== yqhC HTH-type transcriptional regulator YqhC, Escherichia coli ==

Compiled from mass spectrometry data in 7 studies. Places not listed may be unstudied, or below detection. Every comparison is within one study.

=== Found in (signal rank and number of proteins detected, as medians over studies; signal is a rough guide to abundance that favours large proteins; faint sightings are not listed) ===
- cultured cells: rank 1300 of 2200 (5 studies, 580 to 1700)
- cultured cells (Escherichia coli with Escherichia virus T7): rank 1700 of 2700 (1 study)

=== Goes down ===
- Escherichia coli K-12 MG1655 cultures | 5x rnpA49 amplification vs rnpA49 parent, both at 40 C | 1.9× (n=2)